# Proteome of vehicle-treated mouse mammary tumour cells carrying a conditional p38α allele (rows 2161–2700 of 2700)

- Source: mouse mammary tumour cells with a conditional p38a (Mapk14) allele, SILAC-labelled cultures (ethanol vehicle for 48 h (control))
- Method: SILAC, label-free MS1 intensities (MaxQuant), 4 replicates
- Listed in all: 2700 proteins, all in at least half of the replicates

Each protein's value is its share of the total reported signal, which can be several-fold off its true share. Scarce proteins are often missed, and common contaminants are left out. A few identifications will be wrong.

| rank | symbol | amount (ppm) | seen in |
| --- | --- | --- | --- |
| 2161 | Mnat1 | 7.9 | 4/4 |
| 2162 | Syf2 | 7.9 | 3/4 |
| 2163 | Rbm4 | 7.9 | 3/4 |
| 2164 | Rps6ka1 | 7.9 | 4/4 |
| 2165 | Gsta4 | 7.8 | 3/4 |
| 2166 | Chchd4 | 7.8 | 3/4 |
| 2167 | Kctd5 | 7.8 | 4/4 |
| 2168 | Arhgap17 | 7.8 | 4/4 |
| 2169 | Hsd17b10 | 7.8 | 4/4 |
| 2170 | Ppp4r1 | 7.8 | 4/4 |
| 2171 | Cyfip1 | 7.8 | 3/4 |
| 2172 | Rrp1b | 7.8 | 4/4 |
| 2173 | Stam2 | 7.7 | 2/4 |
| 2174 | Gatad2a | 7.7 | 3/4 |
| 2175 | Glg1 | 7.7 | 3/4 |
| 2176 | Dck | 7.7 | 3/4 |
| 2177 | Serpinb8 | 7.6 | 3/4 |
| 2178 | Wdr6 | 7.6 | 4/4 |
| 2179 | Ptges2 | 7.6 | 4/4 |
| 2180 | Krr1 | 7.6 | 4/4 |
| 2181 | Lsm1 | 7.6 | 3/4 |
| 2182 | Uhrf1 | 7.6 | 4/4 |
| 2183 | Nol7 | 7.5 | 4/4 |
| 2184 | Casp6 | 7.5 | 4/4 |
| 2185 | Nisch | 7.5 | 4/4 |
| 2186 | Ube2o | 7.5 | 3/4 |
| 2187 | Arid1a | 7.5 | 4/4 |
| 2188 | Ttc1 | 7.4 | 4/4 |
| 2189 | Ensa | 7.4 | 4/4 |
| 2190 | Gtf2a1 | 7.4 | 3/4 |
| 2191 | Chmp3 | 7.4 | 3/4 |
| 2192 | Atp5po | 7.4 | 3/4 |
| 2193 | Nup188 | 7.3 | 3/4 |
| 2194 | Gpalpp1 | 7.3 | 4/4 |
| 2195 | Ptpn2 | 7.3 | 3/4 |
| 2196 | Mvk | 7.3 | 3/4 |
| 2197 | Phf10 | 7.3 | 4/4 |
| 2198 | Scpep1 | 7.2 | 4/4 |
| 2199 | Armc6 | 7.2 | 4/4 |
| 2200 | Hs1bp3 | 7.2 | 4/4 |
| 2201 | Gpc4 | 7.2 | 4/4 |
| 2202 | Fermt2 | 7.2 | 4/4 |
| 2203 | Psmf1 | 7.1 | 3/4 |
| 2204 | Cdc73 | 7.1 | 3/4 |
| 2205 | Mzt2 | 7.1 | 4/4 |
| 2206 | Nsmce1 | 7 | 3/4 |
| 2207 | Map1s | 7 | 3/4 |
| 2208 | Lbp | 7 | 4/4 |
| 2209 | Aagab | 7 | 3/4 |
| 2210 | Rabggta | 6.9 | 2/4 |
| 2211 | Ark2n | 6.9 | 4/4 |
| 2212 | Ttc5 | 6.9 | 4/4 |
| 2213 | Commd1 | 6.9 | 3/4 |
| 2214 | Imp3 | 6.9 | 4/4 |
| 2215 | Psme4 | 6.9 | 3/4 |
| 2216 | Nucb2 | 6.8 | 4/4 |
| 2217 | Nop53 | 6.8 | 4/4 |
| 2218 | Brd2 | 6.8 | 4/4 |
| 2219 | Naa35 | 6.8 | 4/4 |
| 2220 | Surf6 | 6.8 | 4/4 |
| 2221 | Usp3 | 6.8 | 3/4 |
| 2222 | Arhgef7 | 6.7 | 4/4 |
| 2223 | Trmt1 | 6.7 | 4/4 |
| 2224 | Heatr3 | 6.7 | 4/4 |
| 2225 | Wdr73 | 6.7 | 4/4 |
| 2226 | Gak | 6.6 | 4/4 |
| 2227 | Ap3m1 | 6.6 | 4/4 |
| 2228 | Nt5dc1 | 6.6 | 3/4 |
| 2229 | Trmt2a | 6.6 | 4/4 |
| 2230 | Pgm2 | 6.6 | 3/4 |
| 2231 | Dlgap5 | 6.6 | 4/4 |
| 2232 | Ajuba | 6.4 | 3/4 |
| 2233 | Ccdc25 | 6.4 | 3/4 |
| 2234 | Cetn2 | 6.4 | 4/4 |
| 2235 | Zfp36l1 | 6.4 | 4/4 |
| 2236 | Eif4e2 | 6.4 | 3/4 |
| 2237 | Dcp1a | 6.4 | 3/4 |
| 2238 | Tbc1d2 | 6.4 | 3/4 |
| 2239 | Chka | 6.3 | 3/4 |
| 2240 | Carnmt1 | 6.3 | 4/4 |
| 2241 | Casp7 | 6.3 | 4/4 |
| 2242 | Frmd8 | 6.3 | 4/4 |
| 2243 | Smg9 | 6.3 | 3/4 |
| 2244 | Naa30 | 6.3 | 3/4 |
| 2245 | Trip12 | 6.3 | 4/4 |
| 2246 | Mta1 | 6.2 | 4/4 |
| 2247 | Ahcyl1 | 6.2 | 4/4 |
| 2248 | Senp3 | 6.2 | 3/4 |
| 2249 | Lgalsl | 6.2 | 4/4 |
| 2250 | Fntb | 6.2 | 3/4 |
| 2251 | Pdcd2 | 6.2 | 4/4 |
| 2252 | Lrrc20 | 6.1 | 3/4 |
| 2253 | Pik3r1 | 6.1 | 4/4 |
| 2254 | Stag2 | 6.1 | 4/4 |
| 2255 | Washc1 | 6.1 | 4/4 |
| 2256 | Chaf1a | 6.1 | 4/4 |
| 2257 | Fn1 | 6 | 4/4 |
| 2258 | Dnah2 | 6 | 4/4 |
| 2259 | Dcun1d5 | 6 | 4/4 |
| 2260 | Xrcc6 | 6 | 3/4 |
| 2261 | H3c2 | 6 | 3/4 |
| 2262 | Tssc4 | 6 | 2/4 |
| 2263 | Smn1 | 6 | 4/4 |
| 2264 | Rcl1 | 6 | 3/4 |
| 2265 | Cwf19l1 | 6 | 4/4 |
| 2266 | Rprd2 | 5.9 | 4/4 |
| 2267 | Trmt10a | 5.9 | 4/4 |
| 2268 | Map2 | 5.9 | 4/4 |
| 2269 | Drap1 | 5.8 | 4/4 |
| 2270 | Pds5a | 5.8 | 3/4 |
| 2271 | Gins2 | 5.8 | 3/4 |
| 2272 | Parg | 5.8 | 4/4 |
| 2273 | Mt2 | 5.8 | 4/4 |
| 2274 | Gnl1 | 5.8 | 4/4 |
| 2275 | Cdkn2aip | 5.8 | 3/4 |
| 2276 | Iws1 | 5.8 | 4/4 |
| 2277 | Kifc1 | 5.8 | 2/4 |
| 2278 | Morf4l1 | 5.8 | 3/4 |
| 2279 | Ftl1 | 5.8 | 3/4 |
| 2280 | Wdr82 | 5.8 | 4/4 |
| 2281 | Polr2l | 5.7 | 3/4 |
| 2282 | Kti12 | 5.7 | 4/4 |
| 2283 | Ipo11 | 5.7 | 4/4 |
| 2284 | Dph2 | 5.7 | 3/4 |
| 2285 | Hist1h2ap/Hist1h2ao/Hist1h2an/… | 5.7 | 2/4 |
| 2286 | Vwa5a | 5.6 | 3/4 |
| 2287 | Sult2b1 | 5.6 | 4/4 |
| 2288 | Snrk | 5.6 | 4/4 |
| 2289 | Usp48 | 5.5 | 4/4 |
| 2290 | Q9CWU4 | 5.5 | 3/4 |
| 2291 | Ckb | 5.5 | 4/4 |
| 2292 | Xpot | 5.5 | 4/4 |
| 2293 | Msto1 | 5.5 | 4/4 |
| 2294 | Tnc | 5.5 | 3/4 |
| 2295 | Fosl1 | 5.5 | 4/4 |
| 2296 | Osgep | 5.5 | 3/4 |
| 2297 | Rras2 | 5.5 | 4/4 |
| 2298 | Ppfibp1 | 5.5 | 3/4 |
| 2299 | Gtf2i | 5.4 | 3/4 |
| 2300 | Med11 | 5.4 | 4/4 |
| 2301 | Anapc4 | 5.4 | 3/4 |
| 2302 | Elac2 | 5.4 | 4/4 |
| 2303 | Ckap5 | 5.3 | 4/4 |
| 2304 | Mrpl12 | 5.3 | 2/4 |
| 2305 | Trap1 | 5.3 | 3/4 |
| 2306 | Cstf3 | 5.3 | 3/4 |
| 2307 | Dctn5 | 5.3 | 4/4 |
| 2308 | Wdr46 | 5.3 | 4/4 |
| 2309 | Depdc7 | 5.3 | 3/4 |
| 2310 | Anapc1 | 5.3 | 4/4 |
| 2311 | Guk1 | 5.2 | 4/4 |
| 2312 | Crcp | 5.2 | 4/4 |
| 2313 | Pole4 | 5.2 | 4/4 |
| 2314 | Wdr75 | 5.2 | 4/4 |
| 2315 | Tigar | 5.2 | 4/4 |
| 2316 | Hpf1 | 5.2 | 3/4 |
| 2317 | Mapkap1 | 5.2 | 4/4 |
| 2318 | Sin3a | 5.2 | 2/4 |
| 2319 | Dock9 | 5.2 | 4/4 |
| 2320 | Rbm47 | 5.2 | 4/4 |
| 2321 | Epn3 | 5.2 | 4/4 |
| 2322 | Map6 | 5.2 | 3/4 |
| 2323 | Srsf4 | 5.2 | 3/4 |
| 2324 | Atp1a1 | 5.2 | 4/4 |
| 2325 | Birc6 | 5.2 | 4/4 |
| 2326 | Gaa | 5.1 | 4/4 |
| 2327 | Mettl2 | 5.1 | 3/4 |
| 2328 | Traf4 | 5.1 | 3/4 |
| 2329 | Foxo3 | 5.1 | 4/4 |
| 2330 | Tex10 | 5 | 4/4 |
| 2331 | Lancl1 | 5 | 3/4 |
| 2332 | Adprh | 5 | 2/4 |
| 2333 | Tnfaip8 | 5 | 4/4 |
| 2334 | Immt | 5 | 3/4 |
| 2335 | Ube2q1/Ube2q2 | 5 | 3/4 |
| 2336 | Gorab | 4.9 | 3/4 |
| 2337 | Rab5c | 4.9 | 2/4 |
| 2338 | Ppp1r10 | 4.9 | 4/4 |
| 2339 | Rbm28 | 4.9 | 3/4 |
| 2340 | Sugp1 | 4.9 | 2/4 |
| 2341 | Gkap1 | 4.9 | 4/4 |
| 2342 | Gphn | 4.8 | 3/4 |
| 2343 | Epm2aip1 | 4.8 | 4/4 |
| 2344 | Snx4 | 4.8 | 3/4 |
| 2345 | Tm9sf2 | 4.8 | 3/4 |
| 2346 | Gls | 4.8 | 4/4 |
| 2347 | Sik3 | 4.8 | 4/4 |
| 2348 | Trip6 | 4.8 | 3/4 |
| 2349 | Atrx | 4.8 | 4/4 |
| 2350 | Mettl26 | 4.8 | 4/4 |
| 2351 | Slc7a6os | 4.7 | 3/4 |
| 2352 | Fam91a1 | 4.7 | 4/4 |
| 2353 | Aldh16a1 | 4.7 | 3/4 |
| 2354 | Prkag1 | 4.7 | 4/4 |
| 2355 | Dhps | 4.7 | 4/4 |
| 2356 | Ntpcr | 4.6 | 4/4 |
| 2357 | Etv6 | 4.6 | 4/4 |
| 2358 | Grn | 4.6 | 4/4 |
| 2359 | Psmb10 | 4.6 | 3/4 |
| 2360 | Stat1 | 4.6 | 4/4 |
| 2361 | Ctnnbl1 | 4.6 | 4/4 |
| 2362 | Nelfb | 4.5 | 4/4 |
| 2363 | Tfdp1 | 4.5 | 3/4 |
| 2364 | H1-2 | 4.5 | 4/4 |
| 2365 | Git1 | 4.5 | 3/4 |
| 2366 | Bag4 | 4.5 | 3/4 |
| 2367 | Arhgap27 | 4.4 | 3/4 |
| 2368 | Anapc7 | 4.4 | 4/4 |
| 2369 | Rybp | 4.4 | 3/4 |
| 2370 | Brcc3 | 4.4 | 3/4 |
| 2371 | Plcd1 | 4.4 | 3/4 |
| 2372 | Bod1l | 4.3 | 4/4 |
| 2373 | Nemf | 4.3 | 3/4 |
| 2374 | Gmppa | 4.3 | 4/4 |
| 2375 | Ddx51 | 4.3 | 3/4 |
| 2376 | Cdkn2aipnl | 4.3 | 2/4 |
| 2377 | Ppp4r3a | 4.3 | 3/4 |
| 2378 | Trip13 | 4.2 | 3/4 |
| 2379 | Aqr | 4.2 | 2/4 |
| 2380 | Scyl2 | 4.2 | 4/4 |
| 2381 | Mark2 | 4.2 | 2/4 |
| 2382 | Scrn2 | 4.2 | 4/4 |
| 2383 | Mt1 | 4.2 | 4/4 |
| 2384 | Zw10 | 4.2 | 2/4 |
| 2385 | Mapk9 | 4.2 | 4/4 |
| 2386 | Lrrc40 | 4.2 | 4/4 |
| 2387 | Wdr45b | 4.2 | 3/4 |
| 2388 | Tom1l2 | 4.2 | 3/4 |
| 2389 | Filip1l | 4.1 | 3/4 |
| 2390 | Wrnip1 | 4.1 | 4/4 |
| 2391 | Wasl | 4.1 | 2/4 |
| 2392 | Ttc33 | 4.1 | 3/4 |
| 2393 | Cdc23 | 4.1 | 4/4 |
| 2394 | Mrtfb | 4.1 | 2/4 |
| 2395 | Kat7 | 4.1 | 4/4 |
| 2396 | Mphosph6 | 4.1 | 3/4 |
| 2397 | Glrx5 | 4 | 2/4 |
| 2398 | Elp3 | 4 | 4/4 |
| 2399 | Dpcd | 4 | 4/4 |
| 2400 | Urod | 4 | 4/4 |
| 2401 | Wdr11 | 4 | 4/4 |
| 2402 | Eaf1 | 4 | 2/4 |
| 2403 | Smarcd2 | 4 | 4/4 |
| 2404 | Glb1 | 4 | 3/4 |
| 2405 | Tbce | 3.9 | 4/4 |
| 2406 | Ndufaf6 | 3.9 | 4/4 |
| 2407 | Ddx24 | 3.9 | 4/4 |
| 2408 | Dpp9 | 3.9 | 4/4 |
| 2409 | Smad2 | 3.9 | 4/4 |
| 2410 | Abcf3 | 3.9 | 3/4 |
| 2411 | Eef1akmt1 | 3.9 | 2/4 |
| 2412 | Ube4b | 3.9 | 3/4 |
| 2413 | Hadh | 3.9 | 4/4 |
| 2414 | Armc8 | 3.9 | 3/4 |
| 2415 | Ddx20 | 3.9 | 3/4 |
| 2416 | Saal1 | 3.9 | 3/4 |
| 2417 | Rnf214 | 3.8 | 4/4 |
| 2418 | Sec16a | 3.8 | 3/4 |
| 2419 | Dph5 | 3.8 | 3/4 |
| 2420 | Ppic | 3.8 | 3/4 |
| 2421 | Pelo | 3.7 | 4/4 |
| 2422 | Hmmr | 3.7 | 3/4 |
| 2423 | Loxhd1 | 3.7 | 3/4 |
| 2424 | Rrp8 | 3.7 | 2/4 |
| 2425 | Itga2 | 3.7 | 3/4 |
| 2426 | Ppil2 | 3.7 | 4/4 |
| 2427 | Pold3 | 3.7 | 3/4 |
| 2428 | Rabgef1 | 3.6 | 3/4 |
| 2429 | Tprkb | 3.6 | 3/4 |
| 2430 | Cdc40 | 3.6 | 4/4 |
| 2431 | Arhgap8 | 3.6 | 2/4 |
| 2432 | Acat1 | 3.6 | 4/4 |
| 2433 | Chaf1b | 3.6 | 2/4 |
| 2434 | Rptor | 3.6 | 4/4 |
| 2435 | Ttc4 | 3.6 | 4/4 |
| 2436 | Nhsl3 | 3.5 | 2/4 |
| 2437 | Hectd1 | 3.5 | 2/4 |
| 2438 | Arf1 | 3.5 | 4/4 |
| 2439 | Commd5 | 3.5 | 3/4 |
| 2440 | Cux1 | 3.5 | 3/4 |
| 2441 | Tom1l1 | 3.5 | 4/4 |
| 2442 | Sec24a | 3.4 | 3/4 |
| 2443 | Rabep1 | 3.4 | 4/4 |
| 2444 | Ckmt1 | 3.4 | 3/4 |
| 2445 | Marcksl1 | 3.4 | 2/4 |
| 2446 | Hmgn1 | 3.4 | 2/4 |
| 2447 | Ddx49 | 3.4 | 4/4 |
| 2448 | Nfyc | 3.4 | 4/4 |
| 2449 | Ppp2r5e | 3.4 | 3/4 |
| 2450 | Mcmbp | 3.4 | 3/4 |
| 2451 | Ercc6l | 3.4 | 2/4 |
| 2452 | Polb | 3.4 | 3/4 |
| 2453 | Sh3glb2 | 3.3 | 3/4 |
| 2454 | Clasp1 | 3.3 | 4/4 |
| 2455 | Safb2 | 3.3 | 2/4 |
| 2456 | Ubl5 | 3.3 | 2/4 |
| 2457 | Ctdp1 | 3.3 | 2/4 |
| 2458 | Pfkm | 3.3 | 3/4 |
| 2459 | Knstrn | 3.3 | 2/4 |
| 2460 | Cdc26 | 3.3 | 2/4 |
| 2461 | Epb41l3 | 3.3 | 2/4 |
| 2462 | Cnot7 | 3.3 | 4/4 |
| 2463 | Xrcc1 | 3.3 | 4/4 |
| 2464 | Ptpn23 | 3.2 | 4/4 |
| 2465 | Rfk | 3.2 | 4/4 |
| 2466 | Cul4a | 3.2 | 4/4 |
| 2467 | Adnp | 3.2 | 3/4 |
| 2468 | Ss18 | 3.2 | 3/4 |
| 2469 | Ak1 | 3.2 | 4/4 |
| 2470 | Pds5b | 3.1 | 2/4 |
| 2471 | Usp19 | 3.1 | 4/4 |
| 2472 | Pls1 | 3.1 | 4/4 |
| 2473 | Rbm33 | 3.1 | 2/4 |
| 2474 | Eci1 | 3.1 | 3/4 |
| 2475 | Iqce | 3.1 | 4/4 |
| 2476 | Med15 | 3.1 | 4/4 |
| 2477 | Pdcl | 3.1 | 4/4 |
| 2478 | Pip5k1a | 3.1 | 2/4 |
| 2479 | Rbm7 | 3 | 3/4 |
| 2480 | Tp53 | 3 | 2/4 |
| 2481 | Nfic | 3 | 2/4 |
| 2482 | Thoc5 | 3 | 3/4 |
| 2483 | Hax1 | 3 | 4/4 |
| 2484 | Pycr2 | 3 | 3/4 |
| 2485 | Aebp2 | 3 | 3/4 |
| 2486 | Hdac3 | 3 | 3/4 |
| 2487 | Zc3h13 | 3 | 4/4 |
| 2488 | Q922M7 | 3 | 4/4 |
| 2489 | Eps8l1 | 3 | 4/4 |
| 2490 | Fbxo2 | 3 | 3/4 |
| 2491 | Rlim | 3 | 2/4 |
| 2492 | Caap1 | 2.9 | 2/4 |
| 2493 | Dsn1 | 2.9 | 3/4 |
| 2494 | Ttf2 | 2.9 | 2/4 |
| 2495 | Cnn2 | 2.9 | 3/4 |
| 2496 | Prkaca | 2.9 | 3/4 |
| 2497 | Tnrc6b | 2.9 | 2/4 |
| 2498 | Tsfm | 2.9 | 3/4 |
| 2499 | Map7 | 2.9 | 2/4 |
| 2500 | Ddx54 | 2.8 | 4/4 |
| 2501 | Tjap1 | 2.8 | 2/4 |
| 2502 | Palld | 2.8 | 4/4 |
| 2503 | Uevld | 2.8 | 4/4 |
| 2504 | Nbn | 2.8 | 4/4 |
| 2505 | Diablo | 2.8 | 3/4 |
| 2506 | Aven | 2.8 | 2/4 |
| 2507 | Relch | 2.8 | 4/4 |
| 2508 | Nol11 | 2.8 | 3/4 |
| 2509 | Nab1 | 2.8 | 4/4 |
| 2510 | Echs1 | 2.8 | 2/4 |
| 2511 | Sympk | 2.8 | 3/4 |
| 2512 | Tma16 | 2.7 | 3/4 |
| 2513 | Cox5a | 2.7 | 3/4 |
| 2514 | Timeless | 2.7 | 3/4 |
| 2515 | Sec61g | 2.7 | 4/4 |
| 2516 | Ctnnal1 | 2.7 | 4/4 |
| 2517 | Coil | 2.7 | 4/4 |
| 2518 | Eif2b2 | 2.7 | 2/4 |
| 2519 | Nfatc2 | 2.7 | 2/4 |
| 2520 | Slain2 | 2.7 | 2/4 |
| 2521 | Fanci | 2.6 | 4/4 |
| 2522 | Dhrs4 | 2.6 | 2/4 |
| 2523 | Noc4l | 2.6 | 4/4 |
| 2524 | Samd4b | 2.6 | 3/4 |
| 2525 | Heatr6 | 2.6 | 3/4 |
| 2526 | Ing5 | 2.6 | 4/4 |
| 2527 | Dnajc17 | 2.6 | 3/4 |
| 2528 | Eya3 | 2.5 | 3/4 |
| 2529 | Cactin | 2.5 | 3/4 |
| 2530 | Oxr1 | 2.5 | 2/4 |
| 2531 | Fbxo6 | 2.5 | 4/4 |
| 2532 | Bsdc1 | 2.5 | 4/4 |
| 2533 | Golga4 | 2.5 | 3/4 |
| 2534 | Pcm1 | 2.5 | 2/4 |
| 2535 | H1-0 | 2.5 | 3/4 |
| 2536 | Washc5 | 2.4 | 3/4 |
| 2537 | Utp6 | 2.4 | 2/4 |
| 2538 | Pter | 2.4 | 3/4 |
| 2539 | Pmf1 | 2.4 | 4/4 |
| 2540 | Trim47 | 2.4 | 3/4 |
| 2541 | Fbxo30 | 2.4 | 4/4 |
| 2542 | R3hcc1 | 2.4 | 4/4 |
| 2543 | Rimoc1 | 2.4 | 3/4 |
| 2544 | P4ha1 | 2.4 | 3/4 |
| 2545 | Rab3ip | 2.4 | 3/4 |
| 2546 | Mapre3 | 2.4 | 3/4 |
| 2547 | Cdc42bpb | 2.4 | 3/4 |
| 2548 | Mapk14 | 2.3 | 3/4 |
| 2549 | Git2 | 2.3 | 4/4 |
| 2550 | Acot9/Acot10 | 2.3 | 3/4 |
| 2551 | Tbc1d12 | 2.3 | 2/4 |
| 2552 | Htt | 2.3 | 2/4 |
| 2553 | Pcyt1a | 2.3 | 3/4 |
| 2554 | Polr2g | 2.3 | 4/4 |
| 2555 | Ess2 | 2.3 | 3/4 |
| 2556 | Hmg20a | 2.2 | 2/4 |
| 2557 | Limd1 | 2.2 | 2/4 |
| 2558 | Acadvl | 2.2 | 2/4 |
| 2559 | Ints10 | 2.2 | 2/4 |
| 2560 | Diaph3 | 2.2 | 4/4 |
| 2561 | Nol8 | 2.2 | 4/4 |
| 2562 | LRWD1 | 2.2 | 3/4 |
| 2563 | Pygb | 2.1 | 4/4 |
| 2564 | Macf1 | 2.1 | 4/4 |
| 2565 | Pde12 | 2.1 | 4/4 |
| 2566 | Trim33 | 2.1 | 2/4 |
| 2567 | Rabgap1 | 2.1 | 2/4 |
| 2568 | Peak1 | 2.1 | 2/4 |
| 2569 | Prkca/Prkcb/Prkcg | 2.1 | 3/4 |
| 2570 | Rtn3 | 2.1 | 3/4 |
| 2571 | Cggbp1 | 2.1 | 2/4 |
| 2572 | Wfdc2 | 2 | 2/4 |
| 2573 | Trmt5 | 2 | 2/4 |
| 2574 | Top2a | 2 | 2/4 |
| 2575 | Lamb1 | 2 | 3/4 |
| 2576 | Tom1 | 2 | 4/4 |
| 2577 | Reps1 | 2 | 2/4 |
| 2578 | Synrg | 2 | 2/4 |
| 2579 | Anapc5 | 2 | 3/4 |
| 2580 | Stat5a/Stat5b | 1.9 | 2/4 |
| 2581 | Padi4 | 1.9 | 2/4 |
| 2582 | Rtf1 | 1.9 | 2/4 |
| 2583 | Atm | 1.9 | 3/4 |
| 2584 | Polr2j | 1.9 | 4/4 |
| 2585 | Ints12 | 1.8 | 4/4 |
| 2586 | Diaph1 | 1.8 | 3/4 |
| 2587 | Arhgef40 | 1.8 | 3/4 |
| 2588 | Atg16l1 | 1.8 | 2/4 |
| 2589 | Optn | 1.8 | 3/4 |
| 2590 | Acaa2 | 1.8 | 2/4 |
| 2591 | Apaf1 | 1.8 | 4/4 |
| 2592 | Nab2 | 1.8 | 2/4 |
| 2593 | Trappc4 | 1.8 | 2/4 |
| 2594 | Urb1 | 1.8 | 3/4 |
| 2595 | Prim1 | 1.8 | 3/4 |
| 2596 | Zfand5 | 1.8 | 3/4 |
| 2597 | Iah1 | 1.7 | 3/4 |
| 2598 | Nudt7 | 1.7 | 3/4 |
| 2599 | Gins4 | 1.7 | 3/4 |
| 2600 | Chmp2b | 1.7 | 2/4 |
| 2601 | Usp16 | 1.7 | 3/4 |
| 2602 | Cdc42ep4 | 1.7 | 2/4 |
| 2603 | Fam167a | 1.7 | 3/4 |
| 2604 | Pde4dip | 1.7 | 4/4 |
| 2605 | Txnl4a | 1.7 | 4/4 |
| 2606 | Exoc7 | 1.7 | 2/4 |
| 2607 | Isg20l2 | 1.7 | 2/4 |
| 2608 | Kif20a | 1.7 | 3/4 |
| 2609 | Bcr | 1.6 | 2/4 |
| 2610 | Arfgap3 | 1.6 | 2/4 |
| 2611 | Klc2 | 1.6 | 2/4 |
| 2612 | Dhx8 | 1.6 | 3/4 |
| 2613 | Sipa1l1 | 1.6 | 2/4 |
| 2614 | Ccdc91 | 1.6 | 2/4 |
| 2615 | Ankrd52 | 1.6 | 3/4 |
| 2616 | Nbea | 1.6 | 2/4 |
| 2617 | Cpt1a | 1.6 | 4/4 |
| 2618 | Kdm3b | 1.6 | 2/4 |
| 2619 | Proser2 | 1.5 | 2/4 |
| 2620 | Tomm22 | 1.5 | 3/4 |
| 2621 | Pbrm1 | 1.5 | 2/4 |
| 2622 | Hadha | 1.5 | 2/4 |
| 2623 | Taf9 | 1.5 | 2/4 |
| 2624 | Scyl1 | 1.5 | 2/4 |
| 2625 | Cdc20 | 1.5 | 4/4 |
| 2626 | Nck2 | 1.5 | 2/4 |
| 2627 | Patj | 1.4 | 2/4 |
| 2628 | Tnfaip3 | 1.4 | 3/4 |
| 2629 | Setd5 | 1.4 | 2/4 |
| 2630 | Uprt | 1.4 | 2/4 |
| 2631 | Itch | 1.4 | 3/4 |
| 2632 | Myh11 | 1.4 | 3/4 |
| 2633 | Uggt1 | 1.4 | 3/4 |
| 2634 | Eif1b | 1.4 | 2/4 |
| 2635 | Pum2 | 1.4 | 2/4 |
| 2636 | Tubgcp3 | 1.4 | 3/4 |
| 2637 | Ccdc93 | 1.4 | 2/4 |
| 2638 | Ptp4a2/Ptp4a1 | 1.4 | 3/4 |
| 2639 | Dlst | 1.4 | 2/4 |
| 2640 | Nmt2 | 1.3 | 2/4 |
| 2641 | Fnbp4 | 1.3 | 2/4 |
| 2642 | Gstt3 | 1.3 | 2/4 |
| 2643 | Srgap2 | 1.3 | 3/4 |
| 2644 | Ubac1 | 1.2 | 3/4 |
| 2645 | Samd4a | 1.2 | 2/4 |
| 2646 | Asf1b | 1.2 | 3/4 |
| 2647 | Ctsz | 1.2 | 3/4 |
| 2648 | Cdk18 | 1.1 | 3/4 |
| 2649 | Gemin6 | 1.1 | 2/4 |
| 2650 | Hagh | 1.1 | 2/4 |
| 2651 | Polr1h | 1 | 2/4 |
| 2652 | Dus3l | 1 | 2/4 |
| 2653 | Galk2 | 1 | 2/4 |
| 2654 | Glmn | 1 | 2/4 |
| 2655 | Cpsf2 | 1 | 4/4 |
| 2656 | Ppfia2 | 0.99 | 3/4 |
| 2657 | Wapl | 0.99 | 2/4 |
| 2658 | Cul2 | 0.98 | 2/4 |
| 2659 | Tcp11l1 | 0.97 | 2/4 |
| 2660 | Tfip11 | 0.96 | 2/4 |
| 2661 | Arfgef1 | 0.96 | 2/4 |
| 2662 | Mcm3ap | 0.95 | 2/4 |
| 2663 | Ero1a | 0.94 | 3/4 |
| 2664 | Hspg2 | 0.94 | 2/4 |
| 2665 | Sumf1 | 0.92 | 2/4 |
| 2666 | Strip1 | 0.9 | 2/4 |
| 2667 | Tuba1a/Tuba3a | 0.89 | 2/4 |
| 2668 | Ppip5k2 | 0.88 | 4/4 |
| 2669 | Atp5pd | 0.87 | 2/4 |
| 2670 | Fnbp1 | 0.86 | 3/4 |
| 2671 | Agrn | 0.85 | 2/4 |
| 2672 | Dazap2 | 0.85 | 2/4 |
| 2673 | Cdk5rap3 | 0.83 | 2/4 |
| 2674 | Dock7 | 0.8 | 2/4 |
| 2675 | Gpd2 | 0.8 | 2/4 |
| 2676 | Tbc1d10b | 0.76 | 2/4 |
| 2677 | Dalrd3 | 0.75 | 2/4 |
| 2678 | Ptbp2 | 0.75 | 2/4 |
| 2679 | Lamc1 | 0.73 | 2/4 |
| 2680 | Hells | 0.73 | 2/4 |
| 2681 | Ctcf | 0.65 | 2/4 |
| 2682 | Acd | 0.64 | 3/4 |
| 2683 | Cep170 | 0.63 | 2/4 |
| 2684 | Fermt1 | 0.58 | 3/4 |
| 2685 | Tp53bp1 | 0.57 | 2/4 |
| 2686 | Samtor | 0.56 | 2/4 |
| 2687 | Toe1 | 0.54 | 2/4 |
| 2688 | Wdr33 | 0.54 | 2/4 |
| 2689 | Scrib | 0.5 | 2/4 |
| 2690 | Irf3 | 0.5 | 2/4 |
| 2691 | Plod2 | 0.46 | 2/4 |
| 2692 | Usp34 | 0.38 | 2/4 |
| 2693 | Msi2 | 0.32 | 2/4 |
| 2694 | Padi2 | 0.3 | 2/4 |
| 2695 | Triobp | 0.29 | 2/4 |
| 2696 | Arhgef5 | 0.28 | 2/4 |
| 2697 | Ogfod1 | 0.24 | 2/4 |
| 2698 | Terf2ip | 0.16 | 2/4 |
| 2699 | Gga1 | 0.15 | 2/4 |
| 2700 | Utp14b | 0.084 | 2/4 |